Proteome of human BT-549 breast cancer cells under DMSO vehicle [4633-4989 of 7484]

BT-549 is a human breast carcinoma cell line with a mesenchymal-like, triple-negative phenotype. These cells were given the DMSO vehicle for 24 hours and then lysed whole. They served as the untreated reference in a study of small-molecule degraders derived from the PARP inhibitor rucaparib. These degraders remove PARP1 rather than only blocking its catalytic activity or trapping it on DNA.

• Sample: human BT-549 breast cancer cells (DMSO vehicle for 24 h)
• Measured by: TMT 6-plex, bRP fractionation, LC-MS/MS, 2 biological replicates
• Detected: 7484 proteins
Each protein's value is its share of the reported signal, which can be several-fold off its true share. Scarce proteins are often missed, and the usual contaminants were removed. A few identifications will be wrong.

{"Rank": 4633, "Gene": "ZNG1A", "Abundance (ppm)": 39}
{"Rank": 4634, "Gene": "DCTD", "Abundance (ppm)": 39}
{"Rank": 4635, "Gene": "GATC", "Abundance (ppm)": 39}
{"Rank": 4636, "Gene": "TBC1D24", "Abundance (ppm)": 38}
{"Rank": 4637, "Gene": "COG8", "Abundance (ppm)": 38}
{"Rank": 4638, "Gene": "SCLY", "Abundance (ppm)": 38}
{"Rank": 4639, "Gene": "FUCA2", "Abundance (ppm)": 38}
{"Rank": 4640, "Gene": "ZMYM1", "Abundance (ppm)": 38}
{"Rank": 4641, "Gene": "HACL1", "Abundance (ppm)": 38}
{"Rank": 4642, "Gene": "PVR", "Abundance (ppm)": 38}
{"Rank": 4643, "Gene": "GHITM", "Abundance (ppm)": 38}
{"Rank": 4644, "Gene": "CDKN2AIPNL", "Abundance (ppm)": 38}
{"Rank": 4645, "Gene": "FAM3A", "Abundance (ppm)": 38}
{"Rank": 4646, "Gene": "SLC25A4", "Abundance (ppm)": 38}
{"Rank": 4647, "Gene": "NOL12", "Abundance (ppm)": 38}
{"Rank": 4648, "Gene": "GABARAP", "Abundance (ppm)": 38}
{"Rank": 4649, "Gene": "INTS8", "Abundance (ppm)": 38}
{"Rank": 4650, "Gene": "TMEM87A", "Abundance (ppm)": 38}
{"Rank": 4651, "Gene": "CENPS", "Abundance (ppm)": 38}
{"Rank": 4652, "Gene": "CXXC1", "Abundance (ppm)": 38}
{"Rank": 4653, "Gene": "ATG9A", "Abundance (ppm)": 38}
{"Rank": 4654, "Gene": "MED29", "Abundance (ppm)": 38}
{"Rank": 4655, "Gene": "RING1", "Abundance (ppm)": 38}
{"Rank": 4656, "Gene": "MMS19", "Abundance (ppm)": 38}
{"Rank": 4657, "Gene": "ATP6V0A2", "Abundance (ppm)": 38}
{"Rank": 4658, "Gene": "NKTR", "Abundance (ppm)": 38}
{"Rank": 4659, "Gene": "NSMCE1", "Abundance (ppm)": 38}
{"Rank": 4660, "Gene": "ARF5", "Abundance (ppm)": 38}
{"Rank": 4661, "Gene": "NCALD", "Abundance (ppm)": 38}
{"Rank": 4662, "Gene": "LAMTOR4", "Abundance (ppm)": 38}
{"Rank": 4663, "Gene": "C1D", "Abundance (ppm)": 38}
{"Rank": 4664, "Gene": "CCDC91", "Abundance (ppm)": 38}
{"Rank": 4665, "Gene": "SNX15", "Abundance (ppm)": 38}
{"Rank": 4666, "Gene": "THY1", "Abundance (ppm)": 38}
{"Rank": 4667, "Gene": "DDX59", "Abundance (ppm)": 38}
{"Rank": 4668, "Gene": "ZFP91", "Abundance (ppm)": 38}
{"Rank": 4669, "Gene": "TAPBP", "Abundance (ppm)": 38}
{"Rank": 4670, "Gene": "ALKBH4", "Abundance (ppm)": 38}
{"Rank": 4671, "Gene": "MRPL28", "Abundance (ppm)": 38}
{"Rank": 4672, "Gene": "RPS6KB1", "Abundance (ppm)": 38}
{"Rank": 4673, "Gene": "PRKAB2", "Abundance (ppm)": 38}
{"Rank": 4674, "Gene": "CASKIN2", "Abundance (ppm)": 38}
{"Rank": 4675, "Gene": "CKMT1A", "Abundance (ppm)": 38}
{"Rank": 4676, "Gene": "CRYBG1", "Abundance (ppm)": 38}
{"Rank": 4677, "Gene": "GPN1", "Abundance (ppm)": 38}
{"Rank": 4678, "Gene": "ACY1", "Abundance (ppm)": 38}
{"Rank": 4679, "Gene": "NOP10", "Abundance (ppm)": 38}
{"Rank": 4680, "Gene": "TPP1", "Abundance (ppm)": 38}
{"Rank": 4681, "Gene": "ZNF592", "Abundance (ppm)": 38}
{"Rank": 4682, "Gene": "TFB1M", "Abundance (ppm)": 38}
{"Rank": 4683, "Gene": "WBP4", "Abundance (ppm)": 38}
{"Rank": 4684, "Gene": "SERPINB8", "Abundance (ppm)": 38}
{"Rank": 4685, "Gene": "AUP1", "Abundance (ppm)": 38}
{"Rank": 4686, "Gene": "SGF29", "Abundance (ppm)": 38}
{"Rank": 4687, "Gene": "BORCS5", "Abundance (ppm)": 38}
{"Rank": 4688, "Gene": "HYCC1", "Abundance (ppm)": 38}
{"Rank": 4689, "Gene": "SURF4", "Abundance (ppm)": 38}
{"Rank": 4690, "Gene": "UBE2D1", "Abundance (ppm)": 37}
{"Rank": 4691, "Gene": "ASPSCR1", "Abundance (ppm)": 37}
{"Rank": 4692, "Gene": "TAF4", "Abundance (ppm)": 37}
{"Rank": 4693, "Gene": "TKFC", "Abundance (ppm)": 37}
{"Rank": 4694, "Gene": "HSPG2", "Abundance (ppm)": 37}
{"Rank": 4695, "Gene": "BOLA1", "Abundance (ppm)": 37}
{"Rank": 4696, "Gene": "PARVA", "Abundance (ppm)": 37}
{"Rank": 4697, "Gene": "COQ8A", "Abundance (ppm)": 37}
{"Rank": 4698, "Gene": "BPGM", "Abundance (ppm)": 37}
{"Rank": 4699, "Gene": "UCK1", "Abundance (ppm)": 37}
{"Rank": 4700, "Gene": "AGO1", "Abundance (ppm)": 37}
{"Rank": 4701, "Gene": "PHRF1", "Abundance (ppm)": 37}
{"Rank": 4702, "Gene": "LOXL1", "Abundance (ppm)": 37}
{"Rank": 4703, "Gene": "KDM1B", "Abundance (ppm)": 37}
{"Rank": 4704, "Gene": "YRDC", "Abundance (ppm)": 37}
{"Rank": 4705, "Gene": "GTF3C2", "Abundance (ppm)": 37}
{"Rank": 4706, "Gene": "FHIP2A", "Abundance (ppm)": 37}
{"Rank": 4707, "Gene": "CDKN1B", "Abundance (ppm)": 37}
{"Rank": 4708, "Gene": "SPICE1", "Abundance (ppm)": 37}
{"Rank": 4709, "Gene": "TMEM132A", "Abundance (ppm)": 37}
{"Rank": 4710, "Gene": "SLC12A9", "Abundance (ppm)": 37}
{"Rank": 4711, "Gene": "C11orf98", "Abundance (ppm)": 37}
{"Rank": 4712, "Gene": "TAF5L", "Abundance (ppm)": 37}
{"Rank": 4713, "Gene": "BDH2", "Abundance (ppm)": 37}
{"Rank": 4714, "Gene": "CCNT1", "Abundance (ppm)": 37}
{"Rank": 4715, "Gene": "MRPL50", "Abundance (ppm)": 37}
{"Rank": 4716, "Gene": "GLCE", "Abundance (ppm)": 37}
{"Rank": 4717, "Gene": "LIMD1", "Abundance (ppm)": 37}
{"Rank": 4718, "Gene": "AKT1S1", "Abundance (ppm)": 37}
{"Rank": 4719, "Gene": "CAMKK2", "Abundance (ppm)": 37}
{"Rank": 4720, "Gene": "RAB3D", "Abundance (ppm)": 37}
{"Rank": 4721, "Gene": "TRADD", "Abundance (ppm)": 37}
{"Rank": 4722, "Gene": "LRP8", "Abundance (ppm)": 37}
{"Rank": 4723, "Gene": "CCDC102A", "Abundance (ppm)": 37}
{"Rank": 4724, "Gene": "COLGALT2", "Abundance (ppm)": 37}
{"Rank": 4725, "Gene": "C1orf198", "Abundance (ppm)": 37}
{"Rank": 4726, "Gene": "HSD17B11", "Abundance (ppm)": 37}
{"Rank": 4727, "Gene": "UBQLN1", "Abundance (ppm)": 37}
{"Rank": 4728, "Gene": "MRPL40", "Abundance (ppm)": 37}
{"Rank": 4729, "Gene": "SNAPC4", "Abundance (ppm)": 37}
{"Rank": 4730, "Gene": "EML2", "Abundance (ppm)": 36}
{"Rank": 4731, "Gene": "KAT6A", "Abundance (ppm)": 36}
{"Rank": 4732, "Gene": "CENPU", "Abundance (ppm)": 36}
{"Rank": 4733, "Gene": "HSPBP1", "Abundance (ppm)": 36}
{"Rank": 4734, "Gene": "APOO", "Abundance (ppm)": 36}
{"Rank": 4735, "Gene": "SASH1", "Abundance (ppm)": 36}
{"Rank": 4736, "Gene": "ALDH5A1", "Abundance (ppm)": 36}
{"Rank": 4737, "Gene": "DSC2", "Abundance (ppm)": 36}
{"Rank": 4738, "Gene": "CNTNAP3B", "Abundance (ppm)": 36}
{"Rank": 4739, "Gene": "PCMTD1", "Abundance (ppm)": 36}
{"Rank": 4740, "Gene": "DPH7", "Abundance (ppm)": 36}
{"Rank": 4741, "Gene": "AP1G2", "Abundance (ppm)": 36}
{"Rank": 4742, "Gene": "SLC19A1", "Abundance (ppm)": 36}
{"Rank": 4743, "Gene": "HTT", "Abundance (ppm)": 36}
{"Rank": 4744, "Gene": "ZFYVE19", "Abundance (ppm)": 36}
{"Rank": 4745, "Gene": "ARHGEF17", "Abundance (ppm)": 36}
{"Rank": 4746, "Gene": "NFATC3", "Abundance (ppm)": 36}
{"Rank": 4747, "Gene": "SURF2", "Abundance (ppm)": 36}
{"Rank": 4748, "Gene": "MAP7D2", "Abundance (ppm)": 36}
{"Rank": 4749, "Gene": "PTGR3", "Abundance (ppm)": 36}
{"Rank": 4750, "Gene": "VTI1B", "Abundance (ppm)": 36}
{"Rank": 4751, "Gene": "TTPAL", "Abundance (ppm)": 36}
{"Rank": 4752, "Gene": "FBXL20", "Abundance (ppm)": 36}
{"Rank": 4753, "Gene": "COA3", "Abundance (ppm)": 36}
{"Rank": 4754, "Gene": "AP2S1", "Abundance (ppm)": 36}
{"Rank": 4755, "Gene": "EFR3A", "Abundance (ppm)": 36}
{"Rank": 4756, "Gene": "RAB27A", "Abundance (ppm)": 36}
{"Rank": 4757, "Gene": "CEP350", "Abundance (ppm)": 36}
{"Rank": 4758, "Gene": "VAMP2", "Abundance (ppm)": 36}
{"Rank": 4759, "Gene": "CNOT7", "Abundance (ppm)": 36}
{"Rank": 4760, "Gene": "FOXO3", "Abundance (ppm)": 36}
{"Rank": 4761, "Gene": "MTX1", "Abundance (ppm)": 36}
{"Rank": 4762, "Gene": "PKP4", "Abundance (ppm)": 36}
{"Rank": 4763, "Gene": "CCZ1", "Abundance (ppm)": 36}
{"Rank": 4764, "Gene": "UNC119", "Abundance (ppm)": 36}
{"Rank": 4765, "Gene": "OBI1", "Abundance (ppm)": 36}
{"Rank": 4766, "Gene": "NDEL1", "Abundance (ppm)": 36}
{"Rank": 4767, "Gene": "EEFSEC", "Abundance (ppm)": 36}
{"Rank": 4768, "Gene": "UBXN2B", "Abundance (ppm)": 36}
{"Rank": 4769, "Gene": "NKAP", "Abundance (ppm)": 36}
{"Rank": 4770, "Gene": "CDS2", "Abundance (ppm)": 36}
{"Rank": 4771, "Gene": "ATG12", "Abundance (ppm)": 36}
{"Rank": 4772, "Gene": "NRG1", "Abundance (ppm)": 36}
{"Rank": 4773, "Gene": "FBXW11", "Abundance (ppm)": 36}
{"Rank": 4774, "Gene": "MRPS12", "Abundance (ppm)": 36}
{"Rank": 4775, "Gene": "PMF1", "Abundance (ppm)": 36}
{"Rank": 4776, "Gene": "NPTN", "Abundance (ppm)": 36}
{"Rank": 4777, "Gene": "CNPY3", "Abundance (ppm)": 36}
{"Rank": 4778, "Gene": "NDUFB5", "Abundance (ppm)": 36}
{"Rank": 4779, "Gene": "GMEB1", "Abundance (ppm)": 36}
{"Rank": 4780, "Gene": "CASP6", "Abundance (ppm)": 36}
{"Rank": 4781, "Gene": "NUP43", "Abundance (ppm)": 36}
{"Rank": 4782, "Gene": "SNRPC", "Abundance (ppm)": 36}
{"Rank": 4783, "Gene": "NDUFB4", "Abundance (ppm)": 35}
{"Rank": 4784, "Gene": "THNSL1", "Abundance (ppm)": 35}
{"Rank": 4785, "Gene": "SPOUT1", "Abundance (ppm)": 35}
{"Rank": 4786, "Gene": "COQ8B", "Abundance (ppm)": 35}
{"Rank": 4787, "Gene": "ETS1", "Abundance (ppm)": 35}
{"Rank": 4788, "Gene": "PRCC", "Abundance (ppm)": 35}
{"Rank": 4789, "Gene": "VHL", "Abundance (ppm)": 35}
{"Rank": 4790, "Gene": "MAX", "Abundance (ppm)": 35}
{"Rank": 4791, "Gene": "NCOA3", "Abundance (ppm)": 35}
{"Rank": 4792, "Gene": "MAP3K2", "Abundance (ppm)": 35}
{"Rank": 4793, "Gene": "MTX3", "Abundance (ppm)": 35}
{"Rank": 4794, "Gene": "MAP2K6", "Abundance (ppm)": 35}
{"Rank": 4795, "Gene": "ZNF346", "Abundance (ppm)": 35}
{"Rank": 4796, "Gene": "SIN3B", "Abundance (ppm)": 35}
{"Rank": 4797, "Gene": "SLC43A3", "Abundance (ppm)": 35}
{"Rank": 4798, "Gene": "LSM5", "Abundance (ppm)": 35}
{"Rank": 4799, "Gene": "RNF220", "Abundance (ppm)": 35}
{"Rank": 4800, "Gene": "KAT7", "Abundance (ppm)": 35}
{"Rank": 4801, "Gene": "AHDC1", "Abundance (ppm)": 35}
{"Rank": 4802, "Gene": "FCHSD2", "Abundance (ppm)": 35}
{"Rank": 4803, "Gene": "QSER1", "Abundance (ppm)": 35}
{"Rank": 4804, "Gene": "USP1", "Abundance (ppm)": 35}
{"Rank": 4805, "Gene": "TRUB2", "Abundance (ppm)": 35}
{"Rank": 4806, "Gene": "ZBTB10", "Abundance (ppm)": 35}
{"Rank": 4807, "Gene": "CHMP6", "Abundance (ppm)": 35}
{"Rank": 4808, "Gene": "EXOSC3", "Abundance (ppm)": 35}
{"Rank": 4809, "Gene": "GPAA1", "Abundance (ppm)": 35}
{"Rank": 4810, "Gene": "POMP", "Abundance (ppm)": 35}
{"Rank": 4811, "Gene": "RBCK1", "Abundance (ppm)": 35}
{"Rank": 4812, "Gene": "TERF1", "Abundance (ppm)": 35}
{"Rank": 4813, "Gene": "MGST3", "Abundance (ppm)": 35}
{"Rank": 4814, "Gene": "ALPL", "Abundance (ppm)": 35}
{"Rank": 4815, "Gene": "CLSTN1", "Abundance (ppm)": 35}
{"Rank": 4816, "Gene": "SDF2", "Abundance (ppm)": 35}
{"Rank": 4817, "Gene": "NDUFAF7", "Abundance (ppm)": 35}
{"Rank": 4818, "Gene": "SLIT1", "Abundance (ppm)": 35}
{"Rank": 4819, "Gene": "PIEZO1", "Abundance (ppm)": 35}
{"Rank": 4820, "Gene": "CRELD2", "Abundance (ppm)": 35}
{"Rank": 4821, "Gene": "CNOT11", "Abundance (ppm)": 35}
{"Rank": 4822, "Gene": "OSTM1", "Abundance (ppm)": 35}
{"Rank": 4823, "Gene": "FAM177A1", "Abundance (ppm)": 35}
{"Rank": 4824, "Gene": "WDR62", "Abundance (ppm)": 35}
{"Rank": 4825, "Gene": "GFRA1", "Abundance (ppm)": 35}
{"Rank": 4826, "Gene": "PCBD1", "Abundance (ppm)": 35}
{"Rank": 4827, "Gene": "GRAMD1A", "Abundance (ppm)": 35}
{"Rank": 4828, "Gene": "COMMD10", "Abundance (ppm)": 35}
{"Rank": 4829, "Gene": "MRPS16", "Abundance (ppm)": 35}
{"Rank": 4830, "Gene": "ATL1", "Abundance (ppm)": 35}
{"Rank": 4831, "Gene": "PGM2L1", "Abundance (ppm)": 35}
{"Rank": 4832, "Gene": "SMG7", "Abundance (ppm)": 35}
{"Rank": 4833, "Gene": "AGPAT4", "Abundance (ppm)": 35}
{"Rank": 4834, "Gene": "DDR1", "Abundance (ppm)": 35}
{"Rank": 4835, "Gene": "PAFAH2", "Abundance (ppm)": 35}
{"Rank": 4836, "Gene": "FGFR2", "Abundance (ppm)": 35}
{"Rank": 4837, "Gene": "CDK5RAP1", "Abundance (ppm)": 35}
{"Rank": 4838, "Gene": "FCHSD1", "Abundance (ppm)": 35}
{"Rank": 4839, "Gene": "ZFP36L1", "Abundance (ppm)": 35}
{"Rank": 4840, "Gene": "RPAP2", "Abundance (ppm)": 34}
{"Rank": 4841, "Gene": "RAB24", "Abundance (ppm)": 34}
{"Rank": 4842, "Gene": "MAN1C1", "Abundance (ppm)": 34}
{"Rank": 4843, "Gene": "ARFGEF3", "Abundance (ppm)": 34}
{"Rank": 4844, "Gene": "CD70", "Abundance (ppm)": 34}
{"Rank": 4845, "Gene": "POLE3", "Abundance (ppm)": 34}
{"Rank": 4846, "Gene": "ATG2A", "Abundance (ppm)": 34}
{"Rank": 4847, "Gene": "PHLDA1", "Abundance (ppm)": 34}
{"Rank": 4848, "Gene": "TOX4", "Abundance (ppm)": 34}
{"Rank": 4849, "Gene": "SMYD2", "Abundance (ppm)": 34}
{"Rank": 4850, "Gene": "IMP3", "Abundance (ppm)": 34}
{"Rank": 4851, "Gene": "BRD9", "Abundance (ppm)": 34}
{"Rank": 4852, "Gene": "CHM", "Abundance (ppm)": 34}
{"Rank": 4853, "Gene": "GNA12", "Abundance (ppm)": 34}
{"Rank": 4854, "Gene": "SETD7", "Abundance (ppm)": 34}
{"Rank": 4855, "Gene": "ABCB6", "Abundance (ppm)": 34}
{"Rank": 4856, "Gene": "NUB1", "Abundance (ppm)": 34}
{"Rank": 4857, "Gene": "HSCB", "Abundance (ppm)": 34}
{"Rank": 4858, "Gene": "DCP1B", "Abundance (ppm)": 34}
{"Rank": 4859, "Gene": "MRPS10", "Abundance (ppm)": 34}
{"Rank": 4860, "Gene": "KRIT1", "Abundance (ppm)": 34}
{"Rank": 4861, "Gene": "PCYOX1L", "Abundance (ppm)": 34}
{"Rank": 4862, "Gene": "ACTN4", "Abundance (ppm)": 34}
{"Rank": 4863, "Gene": "IFT25", "Abundance (ppm)": 34}
{"Rank": 4864, "Gene": "POGK", "Abundance (ppm)": 34}
{"Rank": 4865, "Gene": "UQCRH", "Abundance (ppm)": 34}
{"Rank": 4866, "Gene": "PLEKHA1", "Abundance (ppm)": 34}
{"Rank": 4867, "Gene": "RPL26L1", "Abundance (ppm)": 34}
{"Rank": 4868, "Gene": "PPP1R12C", "Abundance (ppm)": 34}
{"Rank": 4869, "Gene": "RIN3", "Abundance (ppm)": 34}
{"Rank": 4870, "Gene": "SLITRK5", "Abundance (ppm)": 34}
{"Rank": 4871, "Gene": "VAC14", "Abundance (ppm)": 34}
{"Rank": 4872, "Gene": "CFB", "Abundance (ppm)": 34}
{"Rank": 4873, "Gene": "TRAF3IP1", "Abundance (ppm)": 34}
{"Rank": 4874, "Gene": "TIGAR", "Abundance (ppm)": 34}
{"Rank": 4875, "Gene": "PRKAG1", "Abundance (ppm)": 34}
{"Rank": 4876, "Gene": "EPHB2", "Abundance (ppm)": 34}
{"Rank": 4877, "Gene": "PARP2", "Abundance (ppm)": 34}
{"Rank": 4878, "Gene": "METTL1", "Abundance (ppm)": 34}
{"Rank": 4879, "Gene": "GNB1L", "Abundance (ppm)": 34}
{"Rank": 4880, "Gene": "TNFRSF1A", "Abundance (ppm)": 34}
{"Rank": 4881, "Gene": "SCRN3", "Abundance (ppm)": 34}
{"Rank": 4882, "Gene": "MSANTD2", "Abundance (ppm)": 34}
{"Rank": 4883, "Gene": "BLTP2", "Abundance (ppm)": 34}
{"Rank": 4884, "Gene": "NOS1AP", "Abundance (ppm)": 34}
{"Rank": 4885, "Gene": "MAP4K3", "Abundance (ppm)": 34}
{"Rank": 4886, "Gene": "PPP3CC", "Abundance (ppm)": 34}
{"Rank": 4887, "Gene": "PXK", "Abundance (ppm)": 34}
{"Rank": 4888, "Gene": "TTL", "Abundance (ppm)": 34}
{"Rank": 4889, "Gene": "UBL3", "Abundance (ppm)": 34}
{"Rank": 4890, "Gene": "BMERB1", "Abundance (ppm)": 34}
{"Rank": 4891, "Gene": "MTHFR", "Abundance (ppm)": 34}
{"Rank": 4892, "Gene": "PPIC", "Abundance (ppm)": 33}
{"Rank": 4893, "Gene": "ABT1", "Abundance (ppm)": 33}
{"Rank": 4894, "Gene": "NADK", "Abundance (ppm)": 33}
{"Rank": 4895, "Gene": "RTL8A", "Abundance (ppm)": 33}
{"Rank": 4896, "Gene": "MED8", "Abundance (ppm)": 33}
{"Rank": 4897, "Gene": "TTC3", "Abundance (ppm)": 33}
{"Rank": 4898, "Gene": "PTPN9", "Abundance (ppm)": 33}
{"Rank": 4899, "Gene": "WDFY3", "Abundance (ppm)": 33}
{"Rank": 4900, "Gene": "MT-CYB", "Abundance (ppm)": 33}
{"Rank": 4901, "Gene": "DPY19L1", "Abundance (ppm)": 33}
{"Rank": 4902, "Gene": "TNFRSF19", "Abundance (ppm)": 33}
{"Rank": 4903, "Gene": "RNASEH2C", "Abundance (ppm)": 33}
{"Rank": 4904, "Gene": "MMAB", "Abundance (ppm)": 33}
{"Rank": 4905, "Gene": "MIER1", "Abundance (ppm)": 33}
{"Rank": 4906, "Gene": "PLD1", "Abundance (ppm)": 33}
{"Rank": 4907, "Gene": "VAMP3", "Abundance (ppm)": 33}
{"Rank": 4908, "Gene": "SEMA3F", "Abundance (ppm)": 33}
{"Rank": 4909, "Gene": "CASC3", "Abundance (ppm)": 33}
{"Rank": 4910, "Gene": "CNNM4", "Abundance (ppm)": 33}
{"Rank": 4911, "Gene": "ZC3HAV1L", "Abundance (ppm)": 33}
{"Rank": 4912, "Gene": "DNAJC15", "Abundance (ppm)": 33}
{"Rank": 4913, "Gene": "RIN1", "Abundance (ppm)": 33}
{"Rank": 4914, "Gene": "PRORP", "Abundance (ppm)": 33}
{"Rank": 4915, "Gene": "NDUFB11", "Abundance (ppm)": 33}
{"Rank": 4916, "Gene": "SF3B6", "Abundance (ppm)": 33}
{"Rank": 4917, "Gene": "ERAL1", "Abundance (ppm)": 33}
{"Rank": 4918, "Gene": "SUOX", "Abundance (ppm)": 33}
{"Rank": 4919, "Gene": "PLAUR", "Abundance (ppm)": 33}
{"Rank": 4920, "Gene": "RIMOC1", "Abundance (ppm)": 33}
{"Rank": 4921, "Gene": "ACTR8", "Abundance (ppm)": 33}
{"Rank": 4922, "Gene": "MOB3A", "Abundance (ppm)": 33}
{"Rank": 4923, "Gene": "MTMR14", "Abundance (ppm)": 33}
{"Rank": 4924, "Gene": "R3HDM1", "Abundance (ppm)": 33}
{"Rank": 4925, "Gene": "PRMT7", "Abundance (ppm)": 33}
{"Rank": 4926, "Gene": "RNF25", "Abundance (ppm)": 33}
{"Rank": 4927, "Gene": "C2orf69", "Abundance (ppm)": 33}
{"Rank": 4928, "Gene": "FHIP2B", "Abundance (ppm)": 33}
{"Rank": 4929, "Gene": "HERPUD1", "Abundance (ppm)": 33}
{"Rank": 4930, "Gene": "DPAGT1", "Abundance (ppm)": 33}
{"Rank": 4931, "Gene": "LIG4", "Abundance (ppm)": 33}
{"Rank": 4932, "Gene": "NAGA", "Abundance (ppm)": 33}
{"Rank": 4933, "Gene": "NCAPH2", "Abundance (ppm)": 33}
{"Rank": 4934, "Gene": "METTL17", "Abundance (ppm)": 33}
{"Rank": 4935, "Gene": "PUS3", "Abundance (ppm)": 33}
{"Rank": 4936, "Gene": "C11orf68", "Abundance (ppm)": 33}
{"Rank": 4937, "Gene": "LRP1B", "Abundance (ppm)": 33}
{"Rank": 4938, "Gene": "NARS2", "Abundance (ppm)": 33}
{"Rank": 4939, "Gene": "NR2F2", "Abundance (ppm)": 33}
{"Rank": 4940, "Gene": "PPP6R1", "Abundance (ppm)": 33}
{"Rank": 4941, "Gene": "KIF16B", "Abundance (ppm)": 33}
{"Rank": 4942, "Gene": "COQ9", "Abundance (ppm)": 33}
{"Rank": 4943, "Gene": "ANTXR2", "Abundance (ppm)": 33}
{"Rank": 4944, "Gene": "RSPRY1", "Abundance (ppm)": 33}
{"Rank": 4945, "Gene": "DVL3", "Abundance (ppm)": 33}
{"Rank": 4946, "Gene": "FAM76A", "Abundance (ppm)": 33}
{"Rank": 4947, "Gene": "THTPA", "Abundance (ppm)": 33}
{"Rank": 4948, "Gene": "RAB7B", "Abundance (ppm)": 33}
{"Rank": 4949, "Gene": "CROCC", "Abundance (ppm)": 33}
{"Rank": 4950, "Gene": "IFIT1", "Abundance (ppm)": 33}
{"Rank": 4951, "Gene": "B3GLCT", "Abundance (ppm)": 33}
{"Rank": 4952, "Gene": "TK1", "Abundance (ppm)": 33}
{"Rank": 4953, "Gene": "H1-1", "Abundance (ppm)": 32}
{"Rank": 4954, "Gene": "MAD2L2", "Abundance (ppm)": 32}
{"Rank": 4955, "Gene": "ATG5", "Abundance (ppm)": 32}
{"Rank": 4956, "Gene": "TRAPPC5", "Abundance (ppm)": 32}
{"Rank": 4957, "Gene": "MEN1", "Abundance (ppm)": 32}
{"Rank": 4958, "Gene": "NAA16", "Abundance (ppm)": 32}
{"Rank": 4959, "Gene": "ZNF687", "Abundance (ppm)": 32}
{"Rank": 4960, "Gene": "TMEM160", "Abundance (ppm)": 32}
{"Rank": 4961, "Gene": "ZFAND5", "Abundance (ppm)": 32}
{"Rank": 4962, "Gene": "SFRP2", "Abundance (ppm)": 32}
{"Rank": 4963, "Gene": "RER1", "Abundance (ppm)": 32}
{"Rank": 4964, "Gene": "PAIP2", "Abundance (ppm)": 32}
{"Rank": 4965, "Gene": "SUSD5", "Abundance (ppm)": 32}
{"Rank": 4966, "Gene": "CAAP1", "Abundance (ppm)": 32}
{"Rank": 4967, "Gene": "GTF3C3", "Abundance (ppm)": 32}
{"Rank": 4968, "Gene": "LSM3", "Abundance (ppm)": 32}
{"Rank": 4969, "Gene": "C8orf82", "Abundance (ppm)": 32}
{"Rank": 4970, "Gene": "HDAC4", "Abundance (ppm)": 32}
{"Rank": 4971, "Gene": "ARFRP1", "Abundance (ppm)": 32}
{"Rank": 4972, "Gene": "GTSE1", "Abundance (ppm)": 32}
{"Rank": 4973, "Gene": "CRTC2", "Abundance (ppm)": 32}
{"Rank": 4974, "Gene": "STX18", "Abundance (ppm)": 32}
{"Rank": 4975, "Gene": "CDKAL1", "Abundance (ppm)": 32}
{"Rank": 4976, "Gene": "TMEM181", "Abundance (ppm)": 32}
{"Rank": 4977, "Gene": "C18orf21", "Abundance (ppm)": 32}
{"Rank": 4978, "Gene": "POLR3E", "Abundance (ppm)": 32}
{"Rank": 4979, "Gene": "ASF1A", "Abundance (ppm)": 32}
{"Rank": 4980, "Gene": "CUL7", "Abundance (ppm)": 32}
{"Rank": 4981, "Gene": "CDK13", "Abundance (ppm)": 32}
{"Rank": 4982, "Gene": "WASHC3", "Abundance (ppm)": 32}
{"Rank": 4983, "Gene": "AFAP1L2", "Abundance (ppm)": 32}
{"Rank": 4984, "Gene": "GGCX", "Abundance (ppm)": 32}
{"Rank": 4985, "Gene": "NANP", "Abundance (ppm)": 32}
{"Rank": 4986, "Gene": "CEP192", "Abundance (ppm)": 32}
{"Rank": 4987, "Gene": "GLA", "Abundance (ppm)": 32}
{"Rank": 4988, "Gene": "FIBP", "Abundance (ppm)": 32}
{"Rank": 4989, "Gene": "KDM2A", "Abundance (ppm)": 32}